I79_002982 (Kinesin-like protein), Cricetulus griseus

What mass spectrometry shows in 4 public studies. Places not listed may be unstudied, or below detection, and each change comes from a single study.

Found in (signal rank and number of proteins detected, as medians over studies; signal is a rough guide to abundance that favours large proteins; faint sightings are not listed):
  CHO-K1GS cells | #1300 of 4700 (1 study)
  CHO-K1 cells | #1800 of 4400 (3 studies, 1600 to 1800)

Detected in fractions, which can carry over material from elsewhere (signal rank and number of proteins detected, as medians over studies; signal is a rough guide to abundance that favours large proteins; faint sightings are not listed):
  CHO cells, subcellular fractions pooled | #1400 of 4600 (1 study)

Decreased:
  non-antibody-producing CHO-K1GS cells grown in shake-flask culture; stationary phase (168 h) vs exponential growth phase (96 h): 2.5× (n=4)